Title: Canis lupus A0A5F4CSP7, Ig-like domain-containing protein

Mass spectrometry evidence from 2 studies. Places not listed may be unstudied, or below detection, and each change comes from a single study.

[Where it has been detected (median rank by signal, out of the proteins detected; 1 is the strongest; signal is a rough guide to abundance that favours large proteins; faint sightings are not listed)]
• cerebrospinal fluid: #530 of 1000 (1 study)

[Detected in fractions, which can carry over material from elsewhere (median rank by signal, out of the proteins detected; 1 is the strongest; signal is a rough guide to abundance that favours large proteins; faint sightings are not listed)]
• cerebrospinal fluid, depleted of abundant proteins: #39 of 1100 (1 study)

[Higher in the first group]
• serum of domestic dogs; uncomplicated babesiosis vs healthy: 1.3-fold (n=18)
• serum of domestic dogs; complicated babesiosis vs healthy: 1.4-fold (n=14)